Title: Bos taurus Tripartite motif containing 28 (TRIM28)

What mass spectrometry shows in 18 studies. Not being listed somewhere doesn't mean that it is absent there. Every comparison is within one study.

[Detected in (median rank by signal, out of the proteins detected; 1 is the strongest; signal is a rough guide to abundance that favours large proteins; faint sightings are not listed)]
MDBK cells (Bos taurus with Caprine alphaherpesvirus 1)	#150 of 3100 (1 study)
MDBK cells	#160 of 3100 (1 study)
testis	#350 of 4400 (1 study)
blastocyst	#250 of 2200 (2 studies, 210 to 290)
myoblasts	#580 of 4800 (1 study)
8-12 cell embryo	#360 of 1600 (1 study)
4-6 cell embryo	#370 of 1600 (1 study)
peripheral blood lymphocytes	#410 of 1900 (1 study)
arcuate nucleus	#640 of 4300 (1 study)
rumen epithelium	#560 of 3000 (1 study)
anterior pituitary	#770 of 3800 (1 study)
embryo	#540 of 1700 (1 study)
cumulus cells	#610 of 2100 (1 study)
granulosa cells	#910 of 4100 (1 study)
endometrial epithelial cells	#620 of 1700 (1 study)
kidney	#1100 of 5200 (1 study)
corpus luteum	#940 of 1700 (1 study)

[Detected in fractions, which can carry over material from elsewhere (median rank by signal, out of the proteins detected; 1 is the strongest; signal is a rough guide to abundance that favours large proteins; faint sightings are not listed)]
uterine fluid, extracellular vesicles	#270 of 1600 (2 studies, 200 to 340)
endometrium, decellularized extracellular matrix	#300 of 1900 (1 study)
ovarian cortex, decellularized extracellular matrix	#360 of 1900 (1 study)
ovarian medulla, decellularized extracellular matrix	#410 of 2200 (1 study)
oviduct, decellularized extracellular matrix	#480 of 2500 (1 study)

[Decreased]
estrous cycle day 8-12 vs day 5-7 [corpus luteum of German Fleckvieh dairy cows]: 2.1-fold (n=8)